**Vacuolar protein sorting-associated protein 4B (I79_008418), Cricetulus griseus**

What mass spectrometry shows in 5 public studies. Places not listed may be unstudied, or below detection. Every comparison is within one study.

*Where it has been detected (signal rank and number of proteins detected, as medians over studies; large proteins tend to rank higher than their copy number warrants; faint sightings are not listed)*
V79 cells: #580 of 2200 (1 study)
CHO-K1 cells: #1000 of 4400 (3 studies, 840 to 1200)

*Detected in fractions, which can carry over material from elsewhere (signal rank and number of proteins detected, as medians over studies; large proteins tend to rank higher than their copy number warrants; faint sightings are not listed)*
CHO cells, subcellular fractions pooled: #1200 of 4600 (1 study)